== Psmg1 Proteasome assembly chaperone 1 in Mus musculus ==

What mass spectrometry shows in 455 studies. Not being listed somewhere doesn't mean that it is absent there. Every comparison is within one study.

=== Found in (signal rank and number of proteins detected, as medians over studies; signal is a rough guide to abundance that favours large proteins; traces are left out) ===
round spermatids	#700 of 6100 (2 studies, 550 to 860)
IMG microglial cells	#1000 of 7700 (2 studies, 980 to 1100)
head	#970 of 5800 (1 study)
primary myoblasts	#1000 of 6000 (1 study)
gastruloids	#970 of 5000 (1 study)
Neuro-2a cells	#1200 of 6900 (3 studies, 1100 to 3800)
induced regulatory T cells	#870 of 3800 (1 study)
neural progenitor cells	#990 of 4600 (2 studies, 680 to 1300)
BMA3.1A7 cells	#1100 of 5500 (1 study)
neocortex	#1100 of 5100 (1 study)
posterior presomitic mesoderm	#1400 of 7400 (1 study)
Pfa1 cells	#1000 of 4100 (1 study)
somites	#1400 of 7500 (1 study)
lung adenocarcinoma cells	#1200 of 5500 (1 study)
embryo	#1200 of 5400 (2 studies, 1100 to 1300)
anterior presomitic mesoderm	#1400 of 7500 (1 study)
spermatocytes	#1400 of 7000 (1 study)
preCFU-E bone marrow progenitors	#1100 of 4400 (1 study)
BV-2 cells	#1300 of 6000 (5 studies, 700 to 1400)
late 1-cell embryo	#1200 of 5200 (2 studies, 890 to 1600)
MEF cells	#1300 of 5100 (1 study)
leukemia stem cells	#1400 of 6100 (2 studies, 970 to 1800)
blood progenitor cells	#1600 of 8300 (1 study)
pluripotent stem cells	#1500 of 7000 (1 study)
spinal cord neural stem cells	#1300 of 5400 (1 study)
small cell lung cancer cells	#1400 of 5700 (1 study)
MII oocytes	#1400 of 5200 (2 studies, 1000 to 1700)
late 2-cell embryo	#1400 of 5200 (2 studies, 940 to 1800)
thymus	#1700 of 7800 (3 studies, 1400 to 2000)
Th17 cells	#1300 of 4600 (2 studies, 970 to 1700)
embryonic stem cells	#1400 of 5000 (25 studies, middle half 1200 to 1700)
preMegE bone marrow progenitors	#1300 of 4200 (1 study)
T-cell blasts	#1300 of 4100 (1 study)
LSK hematopoietic stem and progenitor cells	#780 of 1500 (1 study)
activated B cells	#1800 of 7800 (2 studies, 1600 to 1900)
testis	#1500 of 5900 (7 studies, 1000 to 3800)
RAW264.7 cells	#1400 of 5100 (4 studies, 1200 to 2000)
cytotoxic T cells	#1600 of 6600 (5 studies, 1400 to 1700)
neural stem cells	#1300 of 4000 (3 studies, 1100 to 2600)
lymph node T cells	#1700 of 7000 (1 study)
mIMCD-3 cells	#1500 of 5100 (2 studies, 1200 to 1900)
C2C12 myotubes	#1300 of 3600 (1 study)
GT1-7 cells	#1300 of 3700 (1 study)
retinal progenitor cells	#1500 of 4700 (1 study)
CD8+ T cells	#1800 of 6500 (15 studies, middle half 1300 to 2200)
immortalized macrophages	#1600 of 4900 (1 study)
T cells	#1700 of 6100 (3 studies, 1500 to 2300)
J774A.1 cells	#1700 of 5900 (1 study)
tenocytes	#1800 of 6200 (1 study)
oocytes	#1400 of 3700 (3 studies, 930 to 2200)
spinal cord macrophages	#2100 of 8400 (1 study)
lens fiber cells	#1100 of 2300 (1 study)
iKras PDAC cells	#1700 of 5100 (1 study)
muscle satellite cells	#1200 of 2700 (1 study)
MPC3 cells	#1200 of 2500 (1 study)
spermatogonia	#1900 of 5900 (2 studies, 1300 to 2600)
NCU10K cells	#1500 of 3600 (1 study)
C2C12 cells	#2000 of 6100 (2 studies, 1500 to 2400)
fetal liver HSPCs	#1600 of 3800 (1 study)
embryonic cerebral cortex	#2000 of 6200 (2 studies, 1800 to 2300)
cardiac outflow tract	#2000 of 6200 (1 study)
CT26 cells	#1200 of 2100 (1 study)
CD4+ T cells	#2200 of 7100 (7 studies, 1100 to 4000)
ovary	#2200 of 6900 (2 studies, 1900 to 2500)
hematopoietic progenitor cells	#2100 of 6600 (1 study)
cortico-hippocampal neurons	#1700 of 4000 (1 study)
Th2 cells	#2300 of 7200 (2 studies, 1800 to 2700)
hippocampal neurons	#2300 of 7300 (2 studies)
jejunum	#2000 of 5400 (3 studies, 1900 to 2600)
colon (Mus musculus with Citrobacter rodentium)	#1900 of 4700 (1 study)
pancreatic epithelial cells	#2000 of 5400 (1 study)
colon	#2400 of 7500 (5 studies, 2200 to 3800)
Pfa1 embryonic fibroblasts	#1400 of 2800 (1 study)
reticulocytes	#1200 of 1900 (1 study)
B16 cells	#2100 of 5600 (1 study)
thoracic aorta	#2500 of 7900 (1 study)
left atrium	#2000 of 5300 (2 studies, 2000 to 2100)
pancreatic cancer organoids	#2000 of 5100 (1 study)
MutuDC cells	#2300 of 6400 (1 study)
activated T cells	#1300 of 2300 (1 study)
intestinal organoids	#2100 of 5300 (2 studies, 1900 to 2300)
lung tumor-derived cells	#1300 of 2000 (1 study)
soleus muscle	#2000 of 5000 (3 studies, 2000 to 2800)
pancreatic cancer cells	#2400 of 7100 (1 study)
naive CD4+ T cells	#1800 of 3800 (2 studies, 1600 to 2000)
Ba/F3 cells	#2000 of 4900 (3 studies, 1200 to 2500)
tail tendon	#1400 of 2300 (1 study)
CGR8 cells	#2300 of 6000 (1 study)
spleen T cells	#1700 of 3300 (1 study)
embryonic fibroblasts	#2200 of 5500 (23 studies, middle half 1700 to 2700)
right atrium	#2200 of 5500 (2 studies, 2100 to 2300)
spleen	#2500 of 7000 (10 studies, middle half 1900 to 3700)
AML cells	#2200 of 5600 (1 study)
immortalized bone marrow-derived macrophages	#2000 of 4400 (5 studies, 840 to 3300)
MIN6 cells	#2700 of 8300 (1 study)
mammary tumor cells	#1600 of 2800 (2 studies, 1300 to 1800)
LM3 cells	#2300 of 5800 (1 study)
brain endothelial cells	#2600 of 7200 (1 study)
muscle stem cells	#2500 of 6900 (1 study)
LLC cells	#2300 of 5500 (1 study)
bone marrow	#2700 of 7600 (2 studies, 1700 to 3600)
NIH-3T3 cells	#2100 of 4600 (6 studies, 1700 to 2600)
RAW264.7 cells (Mus musculus with Streptococcus suis)	#1700 of 2800 (1 study)
cultured microglia	#2600 of 7000 (1 study)
Hoxb8-derived macrophages	#2300 of 5100 (2 studies, 2200 to 2300)
pre-B cells	#1700 of 3000 (2 studies, 1500 to 1900)
3T3-L1 adipocytes	#1700 of 3000 (1 study)
visceral adipose tissue	#2500 of 6300 (2 studies, 2000 to 3100)
Hoxb8 progenitor cells	#2200 of 4800 (1 study)
Hoxb8-FL cells	#1600 of 2600 (1 study)
N9 microglia	#2500 of 6300 (1 study)
marginal zone B cells	#2200 of 4900 (1 study)
quadriceps muscle	#2200 of 4700 (2 studies, 1900 to 2500)
splenic marginal zone B cells	#2300 of 4900 (1 study)
inhibitory forebrain neurons	#2000 of 3800 (1 study)
back skin	#1900 of 3600 (1 study)
pericytes	#2300 of 5000 (1 study)
Hepa 1-6 cells	#2500 of 6100 (2 studies, 1700 to 3400)
bone marrow pro/pre-B cells	#2100 of 4200 (1 study)
NSC-34 cells	#2600 of 6300 (1 study)
bone marrow-derived macrophages	#2600 of 6200 (7 studies, 2200 to 4400)
mini-oocytes	#2600 of 6000 (1 study)
lens	#1900 of 3200 (1 study)
pancreas	#2900 of 7400 (2 studies, 2600 to 3100)
peritoneal macrophages	#2800 of 6800 (1 study)
cancer-associated fibroblasts	#2500 of 5500 (1 study)
skin fibroblasts	#2500 of 5400 (1 study)
podocytes	#2900 of 7400 (1 study)
blood myeloid cells	#2600 of 6000 (1 study)
intestine	#2900 of 7600 (3 studies, 2000 to 4400)
fibroblasts	#2700 of 6400 (2 studies, 1900 to 3500)
aorta	#2300 of 4600 (2 studies, 1700 to 2900)
B cells	#2800 of 6800 (2 studies, 2600 to 3000)
cortical thymic epithelial cells	#1900 of 2900 (1 study)
skeletal muscle	#2300 of 4600 (5 studies, 2300 to 2900)
subcutaneous adipose tissue	#3200 of 8700 (1 study)
right ventricle	#2400 of 4900 (3 studies, 2000 to 3400)
lung tumor	#2500 of 5000 (2 studies, 2200 to 2700)
activated splenocytes	#2500 of 5000 (1 study)
natural killer cells	#2400 of 4600 (2 studies, 2100 to 2600)
preosteoclasts	#2600 of 5600 (1 study)
lung fibroblasts	#3000 of 7100 (1 study)
lung	#3100 of 7400 (8 studies, middle half 3000 to 3700)
pancreatic islets	#3000 of 7200 (4 studies, 2400 to 5300)
CLU177 cells	#2300 of 4100 (1 study)
epididymal white adipose tissue	#2900 of 6700 (2 studies)
MH22a cells	#2800 of 6300 (1 study)
bEnd.3 cells	#2600 of 5300 (2 studies, 1700 to 3500)
small intestine	#2800 of 6000 (2 studies, 2600 to 2900)
AML12 cells	#2300 of 4100 (3 studies, 2200 to 2300)
primary neurons	#3400 of 9200 (1 study)
liver	#2700 of 5700 (48 studies, middle half 2300 to 3100)
cortical neurons	#2900 of 6500 (4 studies, 1500 to 4100)
lineage-negative bone marrow cells	#2300 of 4000 (1 study)
full-grown oocytes	#2200 of 3800 (2 studies, 2100 to 2400)
retina	#2800 of 5900 (6 studies, 920 to 4600)
spinal cord stem cell cultures	#2600 of 4900 (1 study)
bone marrow monocytes	#2400 of 4100 (1 study)
splenic red pulp macrophages	#3000 of 6400 (1 study)
calvarial osteoblasts	#2600 of 4800 (1 study)
heart left ventricle	#2500 of 4600 (4 studies, 850 to 2900)
cortex	#3100 of 6700 (1 study)
spleen B cells	#2900 of 5900 (2 studies, 2600 to 3100)
cortical neurons (Mus musculus with West Nile virus)	#2600 of 4800 (1 study)
paw skin	#3100 of 6900 (2 studies, 3000 to 3300)
cortical cultures (Mus musculus with Human alphaherpesvirus 1)	#2400 of 4100 (1 study)
striatum	#3100 of 6500 (5 studies, 2800 to 4600)
nucleus pulposus	#2500 of 4300 (1 study)
neuroblastoma tumor	#3400 of 8200 (2 studies, 1200 to 5700)
midbrain	#2700 of 5100 (1 study)
blood basophils	#2300 of 3700 (1 study)
heart	#2700 of 4900 (12 studies, middle half 2200 to 2800)
B16-F10 cells	#3300 of 7400 (1 study)
blastocyst	#2600 of 4400 (3 studies, 1200 to 2600)
kidney glomerulus	#3600 of 8800 (1 study)
adipose tissue	#3100 of 6500 (1 study)
cecum	#2500 of 4200 (1 study)
left ventricle	#2700 of 4900 (4 studies, 2200 to 3300)
E0771 cells	#3000 of 6000 (1 study)
spinal cord	#2900 of 5300 (2 studies, 1800 to 3900)
osteoclasts	#2300 of 3400 (1 study)
nucleus accumbens	#2900 of 5400 (1 study)
intestinal epithelial cells	#3400 of 7300 (1 study)
kidney medullary cells	#2600 of 4200 (1 study)
alveolar macrophages	#2600 of 4000 (1 study)
microglia	#3300 of 6700 (4 studies, 1300 to 6600)
reprogrammed hepatocytes	#2500 of 3800 (1 study)
peritoneal exudate cells	#2800 of 4700 (1 study)
sperm	#2700 of 4600 (2 studies, 2700 to 2800)
stomach	#3600 of 7700 (3 studies, 2600 to 4000)
activated CD4+ T cells	#2800 of 4600 (2 studies)
brown adipose tissue	#3200 of 6000 (4 studies, 2900 to 3700)
peritoneal mast cells	#2900 of 4700 (1 study)
hippocampus	#3400 of 6600 (10 studies, middle half 3100 to 3800)
large intestine	#3600 of 7300 (1 study)
Paneth cells	#2900 of 4600 (1 study)
cerebellum	#3500 of 6700 (4 studies, 2900 to 4100)
small intestine epithelium	#2800 of 4200 (2 studies, 2200 to 3400)
kidney	#3500 of 6600 (13 studies, middle half 2800 to 3900)
glomeruli	#4200 of 9700 (1 study)
hepatocytes	#3700 of 7600 (3 studies, 1200 to 4300)
brain	#3600 of 6600 (22 studies, middle half 2500 to 4400)
colon epithelial cells	#3500 of 6200 (2 studies, 1600 to 5300)
Paneth cells (Mus musculus with Salmonella enterica)	#3000 of 4600 (1 study)
gonadal white adipocytes	#4000 of 7600 (1 study)
subcutaneous white adipose tissue	#3600 of 6100 (3 studies, 2700 to 4000)
gonadal adipose tissue	#3700 of 6400 (1 study)
cortical astrocytes	#3800 of 6500 (1 study)
ileum	#3600 of 6100 (1 study)
sciatic nerve	#4000 of 7000 (3 studies, 4000 to 4100)
bone marrow inflammatory monocytes	#3900 of 6700 (1 study)
hypothalamus	#3800 of 6200 (4 studies, 1600 to 3900)
distal colon	#3800 of 6000 (1 study)
dorsal root ganglion	#4600 of 8800 (2 studies, 4500 to 4800)
thalamus	#4700 of 8800 (1 study)
γδT17 cells	#4000 of 6100 (1 study)
cerebral cortex	#4200 of 6800 (5 studies, 3000 to 4500)
mast cells	#4200 of 6600 (1 study)
ML-1 cells	#4400 of 7000 (1 study)
proximal colon	#4100 of 5900 (1 study)
hepatoma cells	#5000 of 8600 (1 study)
liver sinusoidal endothelial cells	#4400 of 6500 (1 study)
embryo head	#4800 of 7400 (1 study)
forebrain	#4900 of 7600 (1 study)

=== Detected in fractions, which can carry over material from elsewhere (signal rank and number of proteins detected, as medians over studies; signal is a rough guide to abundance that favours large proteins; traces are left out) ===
stem cells, chromatin	#760 of 4300 (1 study)
bone marrow, cytoplasm	#1200 of 7300 (1 study)
embryonic stem cells, chromatin	#1100 of 5600 (2 studies, 910 to 1400)
mesothelial cells, cytosol	#1100 of 4200 (1 study)
embryonic stem cells, nucleus	#1200 of 4200 (1 study)
early differentiated embryonic stem cells, chromatin	#1200 of 4200 (1 study)
cortical neuron neurites, neurites	#1400 of 4500 (1 study)
bone marrow, membranes	#2000 of 8900 (1 study)
C2C12 cells, cytoplasm	#1900 of 6900 (1 study)
brain microvessels, microvascular fragments	#2300 of 9100 (1 study)
hippocampus, cytosol	#2300 of 7800 (1 study)

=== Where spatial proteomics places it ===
cytosol	E14TG2a cells
cytoplasm	liver

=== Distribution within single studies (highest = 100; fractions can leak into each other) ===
thymus 100, spleen 40
BV-2 cells 100, cultured microglia 36, microglia 21
fractions of neural stem cells: cytosol 100, whole 57, nucleus 7
fractions of 4T1 cells: large extracellular vesicles 100, 2800 g pellet 76, small extracellular vesicles 73, blebbisomes 52, down to motile vesicles 20

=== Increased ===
LPS + IL-4 stimulation vs naive, in primary B cells from mouse lymph nodes, activated in culture: 3.3× (n=3)
activated vs naive, in primary B cells from mouse lymph nodes: 1.6× (n=3)
LPS and IL-4 (24 h) vs naive, in CD19+ B cells sorted from lymph nodes of adult C57BL/6 mice: 1.7× (n=3)
anti-CD40 + IL-4 (40 h) vs naive, in B cells purified from lymph nodes of adult C57BL/6 mice: 1.7× (n=3)
anti-IgM (40 h) vs naive, in B cells purified from lymph nodes of adult C57BL/6 mice: 2.3× (n=3)
anti-IgM + anti-CD40 (40 h) vs naive, in B cells purified from lymph nodes of adult C57BL/6 mice: 2.5× (n=3)
anti-IgM + anti-CD40 + IL-4 (40 h) vs naive, in B cells purified from lymph nodes of adult C57BL/6 mice: 2.5× (n=3)
anti-IgM + IL-4 (40 h) vs naive, in B cells purified from lymph nodes of adult C57BL/6 mice: 2.2× (n=3)
Candida albicans infection (5 days) vs PBS injection, in flow-sorted bone marrow neutrophils of adult mice: 1.7× (n=3)
CD3/CD28 stimulation for 48 h vs not stimulated, Foxk1 knockout, in CD8+ T cells from wild-type mice: 2.2× (n=4)
day 3 vs day 0 of reprogramming, CYLD-deficient, in mouse embryonic fibroblasts and early iPSC colonies during reprogramming with Yamanaka factors: 2.4× (n=3)
72 h of epiblast-like cell induction vs untreated, in mouse embryonic stem cells (E14TG2a) differentiated towards epiblast-like cells: 1.6× (n=4)
heterozygous Chchd10 mutant knock-in vs wild type, in heart tissue of mice: 1.4× (n=4)
transfected Kdo2-lipid A (1 ng/mL, 24 h) vs untreated, in immortalized bone-marrow-derived macrophages from mice: 1.6× (n=3)
Pam3CSK4 priming then transfected Kdo2-lipid A vs untreated, in immortalized bone-marrow-derived macrophages from mice: 1.5× (n=3)
Pam3CSK4 priming then transfected lipid IVa vs untreated, in immortalized bone-marrow-derived macrophages from mice: 1.6× (n=3)
hepatocyte-specific HyD-LIR-Venus expression (Alb-Cre) vs HyD-LIR flox/flox control without Cre, in livers of 5-week-old HyD-LIR flox/flox mice: 1.4×
hepatocyte-specific Atg7 knockout vs control, in cytoplasmic fraction of livers from 3-month-old C57BL/6 mice: 1.9×
Nedd4-2 conditional knockout vs control, both on vehicle food, in lungs of adult mice with doxycycline-inducible Nedd4-2 deletion in lung epithelial cells and littermate controls: 1.6× (n=8)
24 h activation with anti-CD3/CD28 vs resting, young mice, in naive CD4+ T cells purified from spleens of mice: 2× (n=3)

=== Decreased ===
Myc knockout vs control, in splenic follicular B cells from mice, sorted and activated in culture with anti-IgM and IL-4 for 24 h: 1.5× (n=3)
Compound 27 Elovl1 inhibitor (7 days) vs vehicle, in membrane fraction of bone marrow cells from INR leukemic mice co-cultured with bone marrow endothelial cells: 2× (n=3)
4 weeks vs 1 week of age, in brain of C57BL/6J mice: 1.9× (n=9)
CYLD-deficient vs wild-type, day 3 of reprogramming, in mouse embryonic fibroblasts and early iPSC colonies during reprogramming with Yamanaka factors: 1.9× (n=3)
CYLD-deficient vs wild-type, day 4 of reprogramming, in mouse embryonic fibroblasts and early iPSC colonies during reprogramming with Yamanaka factors: 1.9× (n=3)
120 h vs 0 h, in mouse embryonic stem cell-derived gastruloids: 1.6× (n=3)
day 4 neutrophils vs day 0 progenitors, control cells, in neutrophils differentiated from mouse Hoxb8 cells for 4 days vs mouse Hoxb8 cell-derived progenitors, before differentiation: 3.3× (n=3)
high-fat diet-induced obesity vs chow-fed control, in inguinal white adipose tissue of adult male C57BL/6J mice: 1.6× (n=5)
differentiated enterocyte-like state (Wnt inhibition with IWP-2) vs crypt-like state (Wnt stimulation with CHIR99021), in mini-gut organoids grown from mouse Lgr5+ intestinal stem cells in Matrigel: 1.5× (n=3)
differentiated (Wnt inhibition, IWP-2) vs crypt-like (Wnt stimulation, CHIR99021), in mini-gut organoids grown in Matrigel from mouse Lgr5+ intestinal stem cells: 1.6× (n=3)
4 weeks vs 1 week of age, in kidney of C57BL/6J mice: 1.6× (n=10)
IgE and IL-33 vs untreated, in cultured primary mouse mast cells: 1.5× (n=4)
IL-4 and IL-33 vs untreated, in cultured primary mouse mast cells: 1.7× (n=4)
osmotic stress (sucrose 450 mosm/L, 24 h) vs control medium, both mock transfected, in mouse embryonic fibroblast (MEF) cells: 1.9× (n=5)
osmotic stress (sucrose 450 mosm/L, 24 h) vs control medium, both Bpgm knockdown, in mouse embryonic fibroblast (MEF) cells: 1.7× (n=5)
valinomycin with oleic acid vs valinomycin alone, in mouse NIH-3T3 fibroblasts: 4.7× (n=3)
postnatal day 5 vs day 2, in oocytes isolated from mouse ovaries: 3.3× (n=6)
NHWD870 (4 mg/kg, 3 weeks) vs untreated, in testis of six-week-old male C57 mice: 1.4× (n=3)

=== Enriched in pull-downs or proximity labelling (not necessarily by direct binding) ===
RACK2 pull-down vs beads without RACK2, in pull-downs with avidin beads from mouse liver lysate: 19× (n=2)

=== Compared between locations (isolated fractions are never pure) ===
MoVes vs small EVs, in extracellular vesicles from mouse 4T1 breast cancer cells: 3.1× lower (n=3)
MoVes vs large EVs, in extracellular vesicles from mouse 4T1 breast cancer cells: 5.8× lower (n=3)
CD11b-high vs CD11b-low precursors, both from control mice, in Mus musculus bone marrow monocytes: 1.6× lower (n=4)
brain capillary fraction vs whole brain lysate, in Mus musculus: 4.7× lower (n=4)
liver vs brain, in Mus musculus: 1.4× higher (n=2)
nucleus vs whole cell input, in mouse neural stem cells: 7.7× lower (n=4)
nucleus vs cytosol, in mouse neural stem cells: 13× lower (n=4)
pDC vs cDC1, in Mus musculus: 1.8× lower (n=4)
TIS vs parental cell lysate, in Mus musculus T-cell blasts: 2.7× lower (n=3)
exosomes vs parental cell lysate, in Mus musculus T-cell blasts: 8.3× lower (n=3)
TIS vs parental cell lysate, in Mus musculus T-cell blasts: 3.2× lower (n=3)
thymus vs spleen, in Mus musculus: 2× higher (n=3)

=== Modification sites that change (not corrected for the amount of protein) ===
T18 phosphorylation (Q9JK23): high KCl (56 mM, 5 min) vs low KCl (5.6 mM, 5 min), in cultured hippocampal neurons from mouse embryos (DIV21): 2.3× higher (n=4)
T18 phosphorylation (Q9JK23): pilocarpine-induced status epilepticus vs mock treatment, both 4 h after, diazepam given to both, in hippocampus of adult male C57BL/6N mice: 1.4× lower (n=4)
T55 phosphorylation (Q9JK23): Fgfr2 lacking exon 18 fused to Bicc1 vs full-length Fgfr2 fused to Bicc1, in mouse NMuMG mammary epithelial cells stably expressing the indicated construct: 1.6× lower (n=3)